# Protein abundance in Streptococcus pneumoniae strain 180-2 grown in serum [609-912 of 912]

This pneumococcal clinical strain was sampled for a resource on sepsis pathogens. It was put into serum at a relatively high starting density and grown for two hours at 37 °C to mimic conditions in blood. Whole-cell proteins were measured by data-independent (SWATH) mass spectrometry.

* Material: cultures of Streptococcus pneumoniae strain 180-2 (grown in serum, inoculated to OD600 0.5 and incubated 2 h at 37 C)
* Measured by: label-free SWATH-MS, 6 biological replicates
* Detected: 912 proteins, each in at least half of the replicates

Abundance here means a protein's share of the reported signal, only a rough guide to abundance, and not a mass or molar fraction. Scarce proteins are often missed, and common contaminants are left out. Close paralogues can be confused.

609. carbamoyl-phosphate synthase small subunit (WP_000166701.1); 180 ppm
610. tRNA guanosine(34) transglycosylase Tgt (WP_001285241.1); 180 ppm
611. PDZ domain-containing protein (WP_000727279.1); 180 ppm
612. PTS sugar transporter subunit IIB (WP_000809625.1); 180 ppm
613. Cof-type HAD-IIB family hydrolase (WP_000593608.1); 180 ppm
614. aminoglycoside phosphotransferase (WP_000363002.1); 180 ppm
615. metal-sulfur cluster assembly factor (WP_000331928.1); 170 ppm
616. ABC transporter ATP-binding protein (WP_000062223.1); 170 ppm
617. DUF4231 domain-containing protein (WP_000186955.1); 170 ppm
618. aminotransferase class I/II-fold pyridoxal phosphate-dependent enzyme (WP_000661000.1); 170 ppm
619. DNA/RNA non-specific endonuclease (WP_001036786.1); 170 ppm
620. nicotinate-nucleotide adenylyltransferase (WP_000151310.1); 170 ppm
621. response regulator transcription factor (WP_000697960.1); 170 ppm
622. hypothetical protein (WP_001809355.1); 170 ppm
623. acetylxylan esterase (WP_000795123.1); 170 ppm
624. UDP-N-acetylglucosamine--N-acetylmuramyl-(pentapeptide) pyrophosphoryl-undecaprenol N-acetylglucosamine transferase (murG); 170 ppm
625. deoxycytidylate deaminase (WP_000136976.1); 170 ppm
626. 50S ribosomal protein L14 (WP_000616545.1); 170 ppm
627. transcriptional activator (WP_000736390.1); 170 ppm
628. DUF4649 family protein (WP_000570244.1); 170 ppm
629. DUF948 domain-containing protein (WP_000895048.1); 170 ppm
630. lactoylglutathione lyase (WP_001052655.1); 170 ppm
631. ATP-binding cassette domain-containing protein (WP_001240777.1); 160 ppm
632. DUF1836 domain-containing protein (WP_000858730.1); 160 ppm
633. tRNA (guanosine(46)-N7)-methyltransferase TrmB (WP_001266080.1); 160 ppm
634. hypothetical protein (WP_000083614.1); 160 ppm
635. PTS beta-glucoside transporter subunit EIIBCA (WP_000120597.1); 160 ppm
636. U32 family peptidase (WP_000411866.1); 160 ppm
637. chorismate mutase (WP_000362440.1); 160 ppm
638. DNA repair protein RadA (WP_074017595.1); 160 ppm
639. 3-hydroxyacyl-ACP dehydratase FabZ (WP_000565515.1); 160 ppm
640. TatD family deoxyribonuclease (WP_000575607.1); 160 ppm
641. bifunctional DnaQ family exonuclease/ATP-dependent helicase (WP_000848700.1); 160 ppm
642. hypothetical protein (WP_000725145.1); 160 ppm
643. TetR/AcrR family transcriptional regulator (WP_001158255.1); 160 ppm
644. UDP-N-acetylenolpyruvoylglucosamine reductase (WP_000116181.1); 160 ppm
645. magnesium transporter CorA family protein (WP_000815629.1); 160 ppm
646. bifunctional pyr operon transcriptional regulator/uracil phosphoribosyltransferase PyrR (WP_000850024.1); 160 ppm
647. WP_000573197.1; 160 ppm
648. ribonuclease HIII (WP_000146855.1); 160 ppm
649. DNA polymerase III subunit gamma/tau (WP_000283785.1); 150 ppm
650. TlyA family RNA methyltransferase (WP_001041073.1); 150 ppm
651. extracellular solute-binding protein (WP_000669745.1); 150 ppm
652. DNA primase (WP_000227892.1); 150 ppm
653. competence/damage-inducible protein A (WP_000642709.1); 150 ppm
654. penicillin-binding protein 2 (WP_074186913.1); 150 ppm
655. GAF domain-containing protein (WP_000920157.1); 150 ppm
656. pneumococcal-type histidine triad protein (WP_000700519.1); 150 ppm
657. class I SAM-dependent RNA methyltransferase (WP_000711393.1); 150 ppm
658. cysteine desulfurase (WP_000887721.1); 150 ppm
659. Cof-type HAD-IIB family hydrolase (WP_000972925.1); 150 ppm
660. DNA recombination protein RmuC (WP_074186898.1); 150 ppm
661. ribosome silencing factor (WP_001003001.1); 150 ppm
662. excinuclease ABC subunit B (WP_000607027.1); 150 ppm
663. dTMP kinase (WP_000033362.1); 140 ppm
664. glutamate-5-semialdehyde dehydrogenase (WP_000254695.1); 140 ppm
665. peptidylprolyl isomerase (WP_000731907.1); 140 ppm
666. low molecular weight phosphotyrosine protein phosphatase (WP_000737441.1); 140 ppm
667. TIGR00159 family protein (WP_001838463.1); 140 ppm
668. Large ribosomal subunit protein bL21 (rplU); 140 ppm
669. primosomal protein N' (WP_001152106.1); 140 ppm
670. ABC transporter ATP-binding protein (WP_000173747.1); 140 ppm
671. beta-N-acetylhexosaminidase (WP_000251403.1); 140 ppm
672. transcriptional repressor NrdR (WP_001203672.1); 140 ppm
673. PTS galactitol transporter subunit IIC (WP_000338723.1); 140 ppm
674. flavodoxin (WP_001162128.1); 140 ppm
675. response regulator transcription factor (WP_000866065.1); 140 ppm
676. response regulator transcription factor (WP_000278893.1); 140 ppm
677. HK97 family phage prohead protease (WP_001172115.1); 140 ppm
678. phosphate-binding protein (WP_000669493.1); 140 ppm
679. fructose-6-phosphate aldolase (WP_000395438.1); 140 ppm
680. DNA topoisomerase IV subunit B (WP_000037277.1); 140 ppm
681. aminodeoxychorismate synthase component I (WP_001809238.1); 140 ppm
682. ABC transporter ATP-binding protein (WP_000173358.1); 130 ppm
683. hypothetical protein (WP_000910909.1); 130 ppm
684. amino acid ABC transporter ATP-binding protein (WP_000189477.1); 130 ppm
685. ABC transporter ATP-binding protein (WP_001186003.1); 130 ppm
686. ABC transporter ATP-binding protein (WP_000125406.1); 130 ppm
687. tRNA (adenosine(37)-N6)-threonylcarbamoyltransferase complex ATPase subunit type 1 TsaE (WP_000288232.1); 130 ppm
688. DUF969 domain-containing protein (WP_001844277.1); 130 ppm
689. hypothetical protein (WP_000041097.1); 130 ppm
690. multidrug efflux ABC transporter subunit PatB (WP_000859864.1); 130 ppm
691. LacI family transcriptional regulator (WP_001145439.1); 130 ppm
692. penicillin-binding protein (WP_000762627.1); 130 ppm
693. RNA-binding virulence regulatory protein CvfB (WP_001095450.1); 130 ppm
694. threonine dehydratase (WP_000952982.1); 130 ppm
695. S-ribosylhomocysteine lyase (WP_000032550.1); 130 ppm
696. aldo/keto reductase family oxidoreductase (WP_001269459.1); 130 ppm
697. gamma-glutamyl-gamma-aminobutyrate hydrolase family protein (WP_000743330.1); 130 ppm
698. peptidoglycan bridge formation alanyltransferase MurM (WP_000286557.1); 130 ppm
699. DNA polymerase III subunit delta (WP_000879653.1); 120 ppm
700. phosphopantothenoylcysteine decarboxylase (WP_001284130.1); 120 ppm
701. mid-cell-anchored protein MapZ (WP_000039274.1); 120 ppm
702. NAD(P)/FAD-dependent oxidoreductase (WP_000080993.1); 120 ppm
703. hypothetical protein (WP_000934017.1); 120 ppm
704. glycosyltransferase family 2 protein (WP_000446977.1); 120 ppm
705. DUF177 domain-containing protein (WP_000773233.1); 120 ppm
706. phosphorylcholine transferase LicD (WP_001061988.1); 120 ppm
707. ribitol-5-phosphate dehydrogenase (WP_000609890.1); 120 ppm
708. 1-acyl-sn-glycerol-3-phosphate acyltransferase (WP_000500191.1); 120 ppm
709. 30S ribosomal protein S21 (WP_000048055.1); 120 ppm
710. ABC transporter ATP-binding protein (WP_000569211.1); 120 ppm
711. DNA helicase (WP_127821579.1); 120 ppm
712. DNA repair protein RecN (WP_000923573.1); 120 ppm
713. class I SAM-dependent methyltransferase (WP_001287230.1); 120 ppm
714. peptide ABC transporter substrate-binding protein (WP_074017681.1); 120 ppm
715. methionine ABC transporter ATP-binding protein (WP_000085679.1); 120 ppm
716. redox-sensing transcriptional repressor Rex (WP_000653403.1); 120 ppm
717. arsenate reductase family protein (WP_000889093.1); 120 ppm
718. isoprenyl transferase (WP_000466719.1); 120 ppm
719. sodium:alanine symporter family protein (WP_000891497.1); 120 ppm
720. glycosyltransferase family 4 protein (WP_001219427.1); 120 ppm
721. DJ-1 family protein (WP_000241401.1); 120 ppm
722. DeoR/GlpR transcriptional regulator (WP_000588549.1); 110 ppm
723. NUDIX hydrolase (WP_000393812.1); 110 ppm
724. fibronectin-binding protein PavA (WP_000006695.1); 110 ppm
725. helicase-exonuclease AddAB subunit AddA (WP_000767245.1); 110 ppm
726. ABC transporter ATP-binding protein (WP_000889923.1); 110 ppm
727. N-acetyltransferase (WP_000405832.1); 110 ppm
728. response regulator transcription factor (WP_000722076.1); 110 ppm
729. GntR family transcriptional regulator (WP_000119153.1); 110 ppm
730. glutathione-dependent disulfide-bond oxidoreductase (WP_001277403.1); 110 ppm
731. helix-turn-helix domain-containing protein (WP_001844398.1); 110 ppm
732. YggS family pyridoxal phosphate-dependent enzyme (WP_001101092.1); 110 ppm
733. TIGR01440 family protein (WP_000206319.1); 100 ppm
734. serine hydrolase (WP_000872215.1); 100 ppm
735. 16S rRNA (cytidine(1402)-2'-O)-methyltransferase (WP_001166894.1); 100 ppm
736. DUF4299 family protein (WP_001140364.1); 100 ppm
737. acyl carrier protein (WP_000659556.1); 100 ppm
738. purine-nucleoside phosphorylase (WP_000022084.1); 100 ppm
739. carbonic anhydrase (WP_001843998.1); 100 ppm
740. rRNA pseudouridine synthase (WP_001234902.1); 100 ppm
741. Trk system potassium transporter TrkA (WP_000691685.1); 100 ppm
742. large conductance mechanosensitive channel protein MscL (WP_000916795.1); 100 ppm
743. heavy metal translocating P-type ATPase (WP_000136288.1); 100 ppm
744. NADPH-dependent oxidoreductase (WP_000140849.1); 100 ppm
745. response regulator transcription factor (WP_000590640.1); 100 ppm
746. transcription antitermination factor NusB (WP_000203654.1); 99 ppm
747. bifunctional 3,4-dihydroxy-2-butanone-4-phosphate synthase/GTP cyclohydrolase II (WP_000456639.1); 98 ppm
748. thioredoxin (WP_000615770.1); 97 ppm
749. ABC transporter permease (WP_001245361.1); 97 ppm
750. restriction endonuclease subunit S (WP_000187281.1); 97 ppm
751. DNA translocase FtsK (WP_074017629.1); 96 ppm
752. response regulator transcription factor (WP_000520642.1); 96 ppm
753. cytidine deaminase (WP_000246083.1); 96 ppm
754. cysteine hydrolase (WP_000158722.1); 95 ppm
755. bacteriocin-associated integral membrane family protein (WP_000732398.1); 94 ppm
756. HD domain-containing protein (WP_000121658.1); 94 ppm
757. F0F1 ATP synthase subunit epsilon (WP_000068050.1); 93 ppm
758. hypothetical protein (WP_000836759.1); 92 ppm
759. ribosome small subunit-dependent GTPase A (WP_001161981.1); 91 ppm
760. shikimate kinase (WP_001151373.1); 90 ppm
761. tRNA preQ1(34) S-adenosylmethionine ribosyltransferase-isomerase QueA (WP_001090165.1); 90 ppm
762. YneF family protein (WP_000364990.1); 89 ppm
763. DNA-directed RNA polymerase subunit delta (WP_001808720.1); 89 ppm
764. CBS domain-containing protein (WP_000560726.1); 89 ppm
765. hypothetical protein (WP_000115730.1); 88 ppm
766. ABC transporter permease (WP_001068293.1); 88 ppm
767. pneumococcal-type histidine triad protein (WP_000700460.1); 87 ppm
768. DUF1129 domain-containing protein (WP_000078022.1); 87 ppm
769. response regulator transcription factor (WP_000166477.1); 87 ppm
770. exodeoxyribonuclease VII large subunit (WP_000417492.1); 86 ppm
771. XRE family transcriptional regulator (WP_000492031.1); 86 ppm
772. D-alanyl-D-alanine carboxypeptidase (WP_000719156.1); 86 ppm
773. replication-associated recombination protein A (WP_001113213.1); 85 ppm
774. 2-amino-4-hydroxy-6-hydroxymethyldihydropteridine diphosphokinase (WP_000372529.1); 84 ppm
775. pyruvate formate lyase-activating protein (WP_001288288.1); 84 ppm
776. endo-beta-N-acetylglucosaminidase (WP_074186907.1); 83 ppm
777. hypothetical protein (WP_000268689.1); 83 ppm
778. heavy metal translocating P-type ATPase (WP_000008788.1); 83 ppm
779. DUF896 family protein (WP_000371287.1); 83 ppm
780. tRNA (guanosine(37)-N1)-methyltransferase TrmD (WP_000686924.1); 82 ppm
781. noncanonical pyrimidine nucleotidase, YjjG family (WP_000499429.1); 81 ppm
782. Asp23/Gls24 family envelope stress response protein (WP_000216436.1); 81 ppm
783. Cell shape-determining protein MreC (mreC); 80 ppm
784. ABC transporter ATP-binding protein (WP_000571283.1); 80 ppm
785. 23S rRNA (uracil(1939)-C(5))-methyltransferase RlmD (WP_000914588.1); 79 ppm
786. hydroxyethylthiazole kinase (WP_000202476.1); 78 ppm
787. tRNA pseudouridine(55) synthase TruB (WP_001013255.1); 77 ppm
788. tryptophan synthase subunit beta (WP_000331297.1); 77 ppm
789. membrane protein insertase YidC (WP_000835949.1); 76 ppm
790. ABC transporter ATP-binding protein (WP_001002573.1); 75 ppm
791. HAD family hydrolase (WP_000677780.1); 74 ppm
792. DegV family protein (WP_000762070.1); 74 ppm
793. Mur ligase family protein (WP_001050241.1); 73 ppm
794. thiamine diphosphokinase (WP_000006155.1); 73 ppm
795. 4-oxalocrotonate tautomerase (WP_001117401.1); 73 ppm
796. 30S ribosome-binding factor RbfA (WP_001273601.1); 73 ppm
797. Ribonuclease M5 (rnmV); 72 ppm
798. helicase (WP_000038619.1); 72 ppm
799. PLP-dependent aminotransferase family protein (WP_000744817.1); 72 ppm
800. DNA replication protein DnaC (WP_000228219.1); 72 ppm
801. L-serine ammonia-lyase, iron-sulfur-dependent, subunit alpha (WP_000500038.1); 71 ppm
802. DUF402 domain-containing protein (WP_000775321.1); 71 ppm
803. PucR family transcriptional regulator (WP_001208176.1); 70 ppm
804. KH domain-containing protein (WP_000379621.1); 70 ppm
805. mechanosensitive ion channel family protein, partial (WP_001844148.1); 70 ppm
806. LysR family transcriptional regulator (WP_001222592.1); 70 ppm
807. DeoR/GlpR transcriptional regulator (WP_012386630.1); 69 ppm
808. energy-coupling factor transporter ATPase (WP_000510408.1); 69 ppm
809. response regulator transcription factor (WP_000518011.1); 68 ppm
810. transcriptional regulator (WP_001249309.1); 68 ppm
811. DUF1912 family protein (WP_000119707.1); 68 ppm
812. cystathionine gamma-synthase (WP_000031970.1); 67 ppm
813. alanine racemase (WP_000648104.1); 67 ppm
814. dihydroorotate dehydrogenase (WP_000210690.1); 65 ppm
815. amino acid ABC transporter substrate-binding protein (WP_000714625.1); 65 ppm
816. DUF1027 domain-containing protein (WP_001224351.1); 64 ppm
817. Holliday junction branch migration DNA helicase RuvB (WP_001809468.1); 64 ppm
818. HAD family hydrolase (WP_001172822.1); 63 ppm
819. 16S rRNA (cytosine(967)-C(5))-methyltransferase RsmB (WP_000256916.1); 63 ppm
820. PTS mannose/fructose/sorbose transporter subunit IIC (WP_000022715.1); 63 ppm
821. adaptor protein MecA (WP_000782676.1); 62 ppm
822. dihydroorotase (WP_000924466.1); 62 ppm
823. carboxynorspermidine decarboxylase (WP_000764379.1); 62 ppm
824. site-specific DNA-methyltransferase (WP_000217307.1); 59 ppm
825. alkylphosphonate utilization protein (WP_001061591.1); 58 ppm
826. DUF4300 family protein (WP_000749599.1); 58 ppm
827. CYTH domain-containing protein (WP_000681293.1); 58 ppm
828. GTP pyrophosphokinase family protein (WP_000171676.1); 57 ppm
829. heat-inducible transcriptional repressor HrcA (WP_000255769.1); 57 ppm
830. glycoside hydrolase family 1 protein (WP_074017572.1); 57 ppm
831. bifunctional hydroxymethylpyrimidine kinase/phosphomethylpyrimidine kinase (WP_000794748.1); 56 ppm
832. HD domain-containing protein (WP_001003495.1); 55 ppm
833. aminoacyl-tRNA deacylase (WP_001085884.1); 55 ppm
834. preprotein translocase subunit SecY (WP_000465397.1); 55 ppm
835. cardiolipin synthase (WP_000877329.1); 54 ppm
836. energy-coupling factor transporter transmembrane protein EcfT (WP_000377893.1); 54 ppm
837. MBL fold metallo-hydrolase (WP_001289493.1); 54 ppm
838. MarR family transcriptional regulator (WP_000655202.1); 53 ppm
839. ABC transporter ATP-binding protein (WP_000022557.1); 52 ppm
840. response regulator transcription factor (WP_000698438.1); 52 ppm
841. hypothetical protein (WP_000808215.1); 52 ppm
842. amino acid ABC transporter permease (WP_001103449.1); 52 ppm
843. glycosyltransferase (WP_000953203.1); 51 ppm
844. DnaD domain protein (WP_000221614.1); 51 ppm
845. prephenate dehydrogenase (WP_001140482.1); 50 ppm
846. acetolactate decarboxylase (WP_000360300.1); 49 ppm
847. bifunctional folylpolyglutamate synthase/dihydrofolate synthase (WP_000658407.1); 49 ppm
848. homoserine kinase (WP_000692438.1); 49 ppm
849. ATP-dependent DNA helicase RecG (WP_001048762.1); 49 ppm
850. arylsulfatase (WP_000250879.1); 48 ppm
851. Cof-type HAD-IIB family hydrolase (WP_000153013.1); 48 ppm
852. transketolase family protein (WP_000986403.1); 48 ppm
853. MBL fold metallo-hydrolase (WP_074186914.1); 48 ppm
854. LacI family transcriptional regulator (WP_000230202.1); 47 ppm
855. polyketide cyclase (WP_000082878.1); 47 ppm
856. GNAT family N-acetyltransferase (WP_000455537.1); 47 ppm
857. ATP-dependent RecD-like DNA helicase (WP_000454482.1); 46 ppm
858. DUF4097 domain-containing protein (WP_001233684.1); 45 ppm
859. DNA-formamidopyrimidine glycosylase (WP_001114596.1); 45 ppm
860. class I SAM-dependent methyltransferase (WP_001809399.1); 45 ppm
861. hypothetical protein (WP_000386249.1); 44 ppm
862. O-antigen polysaccharide polymerase Wzy (WP_000565097.1); 44 ppm
863. sensor histidine kinase (WP_000831079.1); 44 ppm
864. insulinase family protein (WP_000170216.1); 43 ppm
865. hypothetical protein (WP_001251485.1); 42 ppm
866. glutaredoxin-like protein NrdH (WP_000259249.1); 42 ppm
867. HlyC/CorC family transporter (WP_000390039.1); 40 ppm
868. lactoylglutathione lyase (WP_000157157.1); 39 ppm
869. M20/M25/M40 family metallo-hydrolase (WP_000231797.1); 38 ppm
870. dihydrofolate reductase (WP_000162487.1); 38 ppm
871. pyridoxal 5'-phosphate synthase glutaminase subunit PdxT (WP_000689948.1); 37 ppm
872. phosphorylase (WP_000614990.1); 37 ppm
873. ABC transporter ATP-binding protein (WP_074017600.1); 37 ppm
874. glutamate racemase (WP_000370359.1); 37 ppm
875. dUTP diphosphatase (WP_000701992.1); 37 ppm
876. cysteine desulfurase (WP_000638914.1); 36 ppm
877. tyrosine recombinase XerS (WP_000817889.1); 36 ppm
878. uridine kinase (WP_001181378.1); 35 ppm
879. U32 family peptidase (WP_000169080.1); 35 ppm
880. phosphate ABC transporter ATP-binding protein (WP_000536449.1); 34 ppm
881. LD-carboxypeptidase (WP_000255113.1); 34 ppm
882. cell division protein SepF (WP_000053393.1); 34 ppm
883. DNA polymerase III subunit alpha (WP_074017628.1); 34 ppm
884. sugar ABC transporter substrate-binding protein (WP_000738763.1); 32 ppm
885. SUF system NifU family Fe-S cluster assembly protein (WP_001218499.1); 32 ppm
886. glycosyltransferase (WP_074017653.1); 31 ppm
887. YvcK family protein (WP_001231090.1); 31 ppm
888. hypothetical protein (WP_000840137.1); 31 ppm
889. glutamyl-tRNA synthetase (WP_001277917.1); 28 ppm
890. CCA tRNA nucleotidyltransferase (WP_001844224.1); 28 ppm
891. hydroxymethylglutaryl-CoA reductase, degradative (WP_000704388.1); 27 ppm
892. O-antigen ligase family protein (WP_000835622.1); 26 ppm
893. response regulator transcription factor (WP_001024077.1); 26 ppm
894. transcription repressor NadR (WP_000159176.1); 26 ppm
895. SsrA-binding protein (smpB); 25 ppm
896. hypothetical protein (WP_000589856.1); 25 ppm
897. response regulator transcription factor (WP_000222619.1); 24 ppm
898. recombination protein RecR (WP_000966743.1); 23 ppm
899. diphosphomevalonate decarboxylase (WP_000373456.1); 23 ppm
900. histidine phosphatase family protein (WP_000780791.1); 22 ppm
901. YlxQ-related RNA-binding protein (WP_001041390.1); 21 ppm
902. Rrf2 family transcriptional regulator (WP_001166786.1); 20 ppm
903. F0F1 ATP synthase subunit delta (WP_000359036.1); 20 ppm
904. phosphopantothenate--cysteine ligase (WP_000699489.1); 20 ppm
905. membrane protein insertase YidC (WP_000538317.1); 19 ppm
906. GNAT family N-acetyltransferase (WP_000423422.1); 19 ppm
907. phosphorylcholine transferase LicD (WP_000811874.1); 19 ppm
908. homoserine O-succinyltransferase (WP_001122711.1); 18 ppm
909. TetR/AcrR family transcriptional regulator (WP_000004139.1); 14 ppm
910. tRNA (adenosine(37)-N6)-dimethylallyltransferase MiaA (WP_000850184.1); 13 ppm
911. type I pantothenate kinase (WP_000180494.1); 13 ppm
912. HAMP domain-containing histidine kinase (WP_000594668.1); 9.4 ppm